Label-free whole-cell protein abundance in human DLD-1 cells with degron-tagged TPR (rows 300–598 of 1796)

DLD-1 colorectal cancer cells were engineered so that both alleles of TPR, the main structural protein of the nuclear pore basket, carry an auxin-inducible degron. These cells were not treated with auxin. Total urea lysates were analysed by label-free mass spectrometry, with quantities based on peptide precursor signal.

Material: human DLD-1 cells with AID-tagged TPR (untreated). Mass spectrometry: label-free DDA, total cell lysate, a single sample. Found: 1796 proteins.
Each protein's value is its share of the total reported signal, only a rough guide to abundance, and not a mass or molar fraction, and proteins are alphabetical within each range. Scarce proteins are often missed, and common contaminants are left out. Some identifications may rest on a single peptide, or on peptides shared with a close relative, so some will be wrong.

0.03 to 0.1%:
3-ketoacyl-CoA thiolase, mitochondrial (ACAA2); Apoptotic chromatin condensation inducer in the nucleus (ACIN1); Aconitate hydratase, mitochondrial (ACO2); Actin-related protein 2 (ACTR2); Double-stranded RNA-specific adenosine deaminase (ADAR); Activator of 90 kDa heat shock protein ATPase homolog 1 (AHSA1); Apoptosis-inducing factor 1, mitochondrial (AIFM1); Aminoacyl tRNA synthase complex-interacting multifunctional protein 1 (AIMP1); Alpha-aminoadipic semialdehyde dehydrogenase (ALDH7A1); Acidic leucine-rich nuclear phosphoprotein 32 family member B (ANP32B); AP-2 complex subunit beta (AP2B1); Apoptosis inhibitor 5 (API5); Coatomer subunit delta (ARCN1); Actin-related protein 2/3 complex subunit 1B (ARPC1B); Actin-related protein 2/3 complex subunit 3 (ARPC3); Asparagine synthetase [glutamine-hydrolyzing] (ASNS); Sarcoplasmic/endoplasmic reticulum calcium ATPase 2 (ATP2A2); V-type proton ATPase catalytic subunit A (ATP6V1A); Barrier-to-autointegration factor (BANF1); Basigin (BSG); Mitotic checkpoint protein BUB3 (BUB3); Complement component 1 Q subcomponent-binding protein, mitochondrial (C1QBP); Calpain small subunit 1 (CAPNS1); Calpastatin (CAST); Chromobox protein homolog 3 (CBX3); Chromobox protein homolog 5 (CBX5).
Cell cycle and apoptosis regulator protein 2 (CCAR2); Hsp90 co-chaperone Cdc37 (CDC37); Cadherin-1 (CDH1); Chloride intracellular channel protein 4 (CLIC4); Clathrin light chain A (CLTA); CCHC-type zinc finger nucleic acid binding protein (CNBP); Calponin-2 (CNN2); Coatomer subunit beta (COPB1); Coronin-1B (CORO1B); Coronin-1C (CORO1C); Quinone oxidoreductase (CRYZ); Src substrate cortactin (CTTN); DAZ-associated protein 1 (DAZAP1); Dolichyl-diphosphooligosaccharide--protein glycosyltransferase 48 kDa subunit (DDOST); ATP-dependent RNA helicase DDX3X (DDX3X); Probable ATP-dependent RNA helicase DDX46 (DDX46); Protein DEK (DEK); Dihydrolipoyl dehydrogenase, mitochondrial (DLD); DnaJ homolog subfamily B member 1 (DNAJB1); Desmoglein-2 (DSG2); Cytoplasmic dynein 1 intermediate chain 2 (DYNC1I2); Elongation factor 1-alpha 2 (EEF1A2); 116 kDa U5 small nuclear ribonucleoprotein component (EFTUD2); Eukaryotic translation initiation factor 2A (EIF2A); Eukaryotic translation initiation factor 2 subunit 1 (EIF2S1); Eukaryotic translation initiation factor 2 subunit 2 (EIF2S2).
Eukaryotic translation initiation factor 3 subunit B (EIF3B); Eukaryotic translation initiation factor 3 subunit F (EIF3F); Eukaryotic translation initiation factor 3 subunit H (EIF3H); Eukaryotic translation initiation factor 3 subunit I (EIF3I); Eukaryotic translation initiation factor 4B (EIF4B); Eukaryotic translation initiation factor 4 gamma 1 (EIF4G1); Eukaryotic translation initiation factor 4H (EIF4H); Eukaryotic translation initiation factor 5B (EIF5B); Eukaryotic translation initiation factor 6 (EIF6); ELAV-like protein 1 (ELAVL1); Band 4.1-like protein 2 (EPB41L2); Extended synaptotagmin-1 (ESYT1); Eukaryotic peptide chain release factor subunit 1 (ETF1); Electron transfer flavoprotein subunit beta (ETFB); Phenylalanine--tRNA ligase alpha subunit (FARSA); Phenylalanine--tRNA ligase beta subunit (FARSB); Protocadherin Fat 1 (FAT1); rRNA 2'-O-methyltransferase fibrillarin (FBL); Fumarate hydratase, mitochondrial (FH); Peptidyl-prolyl cis-trans isomerase FKBP3 (FKBP3); Fascin (FSCN1); Far upstream element-binding protein 1 (FUBP1); RNA-binding protein FUS (FUS); Ras GTPase-activating protein-binding protein 1 (G3BP1); Glutamine--fructose-6-phosphate aminotransferase [isomerizing] 1 (GFPT1); Glutamate dehydrogenase 1, mitochondrial (GLUD1).
Guanine nucleotide-binding protein G(I)/G(S)/G(T) subunit beta-2 (GNB2); Gelsolin (GSN); Eukaryotic peptide chain release factor GTP-binding subunit ERF3A (GSPT1); Hydroxyacyl-coenzyme A dehydrogenase, mitochondrial (HADH); Trifunctional enzyme subunit beta, mitochondrial (HADHB); Vigilin (HDLBP); High mobility group protein B3 (HMGB3); Non-histone chromosomal protein HMG-17 (HMGN2); Heterogeneous nuclear ribonucleoprotein A0 (HNRNPA0); Heterogeneous nuclear ribonucleoprotein D0 (HNRNPD); Heterogeneous nuclear ribonucleoprotein H3 (HNRNPH3); Heterogeneous nuclear ribonucleoprotein U-like protein 2 (HNRNPUL2); E3 ubiquitin-protein ligase HUWE1 (HUWE1); MICOS complex subunit MIC60 (IMMT); Importin-4 (IPO4); Integrin beta-1 (ITGB1); Integrin beta-4 (ITGB4); KH domain-containing, RNA-binding, signal transduction-associated protein 1 (KHDRBS1); Kinesin-1 heavy chain (KIF5B); Importin subunit alpha-1 (KPNA2); LIM and SH3 domain protein 1 (LASP1); LIM domain and actin-binding protein 1 (LIMA1); Protein ERGIC-53 (LMAN1); Leucine-rich repeat-containing protein 59 (LRRC59); Core histone macro-H2A.1 (MACROH2A1); Microtubule-associated protein RP/EB family member 1 (MAPRE1).
DNA replication licensing factor MCM5 (MCM5); Methionine aminopeptidase 1 (METAP1); Mitotic interactor and substrate of PLK1 (MISP); Unconventional myosin-Ic (MYO1C); Nucleosome assembly protein 1-like 4 (NAP1L4); Na(+)/H(+) exchange regulatory cofactor NHE-RF1 (NHERF1); Protein Niban 2 (NIBAN2); Nucleolar and coiled-body phosphoprotein 1 (NOLC1); Nucleolar protein 58 (NOP58); Vesicle-fusing ATPase (NSF); RNA cytosine C(5)-methyltransferase NSUN2 (NSUN2); Nuclear pore complex protein Nup50 (NUP50); PDZ and LIM domain protein 1 (PDLIM1); Plakophilin-2 (PKP2); Plakophilin-3 (PKP3); Plastin-3 (PLS3); Plexin-B2 (PLXNB2); Polyribonucleotide nucleotidyltransferase 1, mitochondrial (PNPT1); Peptidyl-prolyl cis-trans isomerase D (PPID); Peptidyl-prolyl cis-trans isomerase F, mitochondrial (PPIF); Serine/threonine-protein phosphatase PP1-beta catalytic subunit (PPP1CB); Protein arginine N-methyltransferase 1 (PRMT1); Pre-mRNA-processing-splicing factor 8 (PRPF8); Proteasome subunit alpha type-4 (PSMA4); Proteasome subunit alpha type-7 (PSMA7); Proteasome subunit beta type-1 (PSMB1).
Proteasome subunit beta type-6 (PSMB6); 26S proteasome regulatory subunit 4 (PSMC1); 26S proteasome regulatory subunit 7 (PSMC2); 26S proteasome regulatory subunit 8 (PSMC5); 26S proteasome non-ATPase regulatory subunit 14 (PSMD14); 26S proteasome non-ATPase regulatory subunit 2 (PSMD2); 26S proteasome non-ATPase regulatory subunit 3 (PSMD3); 26S proteasome non-ATPase regulatory subunit 7 (PSMD7); Poly(U)-binding-splicing factor PUF60 (PUF60); Pyrroline-5-carboxylate reductase 1, mitochondrial (PYCR1); Ras-related protein Rab-1A (RAB1A); Ras-related protein Rab-7a (RAB7A); Ran-specific GTPase-activating protein (RANBP1); Ran GTPase-activating protein 1 (RANGAP1); Histone-binding protein RBBP7 (RBBP7); RNA-binding protein 14 (RBM14); Replication protein A 70 kDa DNA-binding subunit (RPA1); Large ribosomal subunit protein uL16 (RPL10); Large ribosomal subunit protein eL14 (RPL14); Large ribosomal subunit protein uL22 (RPL17); Large ribosomal subunit protein eL20 (RPL18A); Large ribosomal subunit protein eL19 (RPL19); Large ribosomal subunit protein eL21 (RPL21); Large ribosomal subunit protein eL22 (RPL22); Large ribosomal subunit protein uL14 (RPL23); Large ribosomal subunit protein uL23 (RPL23A).
Large ribosomal subunit protein eL24 (RPL24); Large ribosomal subunit protein eL27 (RPL27); Large ribosomal subunit protein eL28 (RPL28); Large ribosomal subunit protein eL29 (RPL29); Large ribosomal subunit protein eL31 (RPL31); Large ribosomal subunit protein eL32 (RPL32); Large ribosomal subunit protein uL10 (RPLP0); Dolichyl-diphosphooligosaccharide--protein glycosyltransferase subunit 2 (RPN2); Small ribosomal subunit protein uS11 (RPS14); Small ribosomal subunit protein uS19 (RPS15); Small ribosomal subunit protein uS12 (RPS23); Small ribosomal subunit protein eS24 (RPS24); Small ribosomal subunit protein eS25 (RPS25); Small ribosomal subunit protein eS28 (RPS28); Small ribosomal subunit protein uS4 (RPS9); Ribosomal L1 domain-containing protein 1 (RSL1D1); RNA-splicing ligase RtcB homolog (RTCB); Protein S100-A10 (S100A10); SAP domain-containing ribonucleoprotein (SARNP); Septin-7 (SEPTIN7); Serpin H1 (SERPINH1); Splicing factor 1 (SF1); Splicing factor 3A subunit 1 (SF3A1); Splicing factor 3A subunit 3 (SF3A3); Splicing factor 3B subunit 1 (SF3B1); Splicing factor 3B subunit 3 (SF3B3).
S-phase kinase-associated protein 1 (SKP1); Solute carrier family 12 member 2 (SLC12A2); Structural maintenance of chromosomes protein 1A (SMC1A); Structural maintenance of chromosomes protein 2 (SMC2); Structural maintenance of chromosomes protein 4 (SMC4); Small nuclear ribonucleoprotein Sm D2 (SNRPD2); Small nuclear ribonucleoprotein Sm D3 (SNRPD3); Small nuclear ribonucleoprotein F (SNRPF); NHP2-like protein 1 (SNU13); Signal recognition particle 14 kDa protein (SRP14); Signal recognition particle 9 kDa protein (SRP9); Serine/arginine repetitive matrix protein 2 (SRRM2); Serrate RNA effector molecule homolog (SRRT); Serine/arginine-rich splicing factor 6 (SRSF6); Serine/arginine-rich splicing factor 7 (SRSF7); Serine/arginine-rich splicing factor 9 (SRSF9); Single-stranded DNA-binding protein, mitochondrial (SSBP1); Signal transducer and activator of transcription 1-alpha/beta (STAT1); Serine-threonine kinase receptor-associated protein (STRAP); Activated RNA polymerase II transcriptional coactivator p15 (SUB1); Small ubiquitin-related modifier 2 (SUMO2); Heterogeneous nuclear ribonucleoprotein Q (SYNCRIP); TAR DNA-binding protein 43 (TARDBP); Treacle protein (TCOF1); Very-long-chain enoyl-CoA reductase (TECR); Transferrin receptor protein 1 (TFRC).
Thyroid hormone receptor-associated protein 3 (THRAP3); Tight junction protein 2 (TJP2); c("Lamina-associated polypeptide 2, isoforms beta/gamma (TMPO); DNA topoisomerase 1 (TOP1); Tripeptidyl-peptidase 2 (TPP2); Translationally-controlled tumor protein (TPT1); Transformer-2 protein homolog beta (TRA2B); Tubulin alpha-1C chain (TUBA1C); Tubulin alpha-4A chain (TUBA4A); Thioredoxin-like protein 1 (TXNL1); SUMO-conjugating enzyme UBC9 (UBE2I); Regulator of nonsense transcripts 1 (UPF1); General vesicular transport factor p115 (USO1); Ubiquitin carboxyl-terminal hydrolase 14 (USP14); Ubiquitin carboxyl-terminal hydrolase 5 (USP5); Vesicle-associated membrane protein-associated protein A (VAPA); Non-selective voltage-gated ion channel VDAC3 (VDAC3); Tryptophan--tRNA ligase, cytoplasmic (WARS1); 5'-3' exoribonuclease 2 (XRN2); Y-box-binding protein 1 (YBX1).

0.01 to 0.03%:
ATP-binding cassette sub-family F member 1 (ABCF1); Actin-like protein 6A (ACTL6A); Alpha-adducin (ADD1); Actin-related protein 2/3 complex subunit 2 (ARPC2); V-type proton ATPase subunit B, brain isoform (ATP6V1B2); Bcl-2-associated transcription factor 1 (BCLAF1); Flavin reductase (NADPH) (BLVRB); Calumenin (CALU); Caprin-1 (CAPRIN1); Cleavage and polyadenylation specificity factor subunit 6 (CPSF6); Cold shock domain-containing protein E1 (CSDE1); Casein kinase II subunit beta (CSNK2B); Dynactin subunit 2 (DCTN2); Nucleolar RNA helicase 2 (DDX21); H/ACA ribonucleoprotein complex subunit DKC1 (DKC1); Dihydrolipoyllysine-residue succinyltransferase component of 2-oxoglutarate dehydrogenase complex, mitochondrial (DLST); DnaJ homolog subfamily A member 1 (DNAJA1); DnaJ homolog subfamily C member 8 (DNAJC8).
Eukaryotic translation elongation factor 1 epsilon-1 (EEF1E1); Interferon-induced, double-stranded RNA-activated protein kinase (EIF2AK2); Eukaryotic translation initiation factor 3 subunit D (EIF3D); Eukaryotic translation initiation factor 3 subunit J (EIF3J); Eukaryotic translation initiation factor 4 gamma 2 (EIF4G2); Elongin-B (ELOB); Elongin-C (ELOC); Far upstream element-binding protein 3 (FUBP3); Guanine nucleotide-binding protein G(I)/G(S)/G(T) subunit beta-1 (GNB1); Histone H1.2 (H1-2); Histone H1.4 (H1-4); Host cell factor 1 (HCFC1); Hepatoma-derived growth factor (HDGF); High mobility group protein HMG-I/HMG-Y (HMGA1); Inverted formin-2 (INF2); Putative RNA-binding protein Luc7-like 2 (LUC7L2); NAD-dependent malic enzyme, mitochondrial (ME2); Exosome RNA helicase MTR4 (MTREX).
Unconventional myosin-Ib (MYO1B); Unconventional myosin-VI (MYO6); Condensin complex subunit 1 (NCAPD2); NADH-ubiquinone oxidoreductase 75 kDa subunit, mitochondrial (NDUFS1); Nucleolar protein 56 (NOP56); Nuclear protein localization protein 4 homolog (NPLOC4); NSFL1 cofactor p47 (NSFL1C); Cleavage and polyadenylation specificity factor subunit 5 (NUDT21); Polyadenylate-binding protein 1 (PABPC1); 28 kDa heat- and acid-stable phosphoprotein (PDAP1); PDZ and LIM domain protein 5 (PDLIM5); Serine/threonine-protein phosphatase PGAM5, mitochondrial (PGAM5); Serine/threonine-protein phosphatase 2A 55 kDa regulatory subunit B alpha isoform (PPP2R2A); 26S proteasome non-ATPase regulatory subunit 4 (PSMD4); Paraspeckle component 1 (PSPC1); mRNA export factor RAE1 (RAE1); Histone-binding protein RBBP4 (RBBP4); RNA-binding protein 39 (RBM39).
Reticulocalbin-1 (RCN1); Transforming protein RhoA (RHOA); Ubiquitin-ribosomal protein eS31 fusion protein (RPS27A); Protein transport protein Sec23B (SEC23B); Septin-11 (SEPTIN11); Splicing factor 3B subunit 2 (SF3B2); Solute carrier family 2, facilitated glucose transporter member 1 (SLC2A1); Structural maintenance of chromosomes protein 3 (SMC3); Small nuclear ribonucleoprotein E (SNRPE); Signal recognition particle receptor subunit beta (SRPRB); TATA-binding protein-associated factor 2N (TAF15); Tight junction protein 1 (TJP1); Transmembrane protein 43 (TMEM43); Tropomodulin-3 (TMOD3); E3 ubiquitin/ISG15 ligase TRIM25 (TRIM25); Tubulin beta-6 chain (TUBB6); Ubiquitin carboxyl-terminal hydrolase 7 (USP7).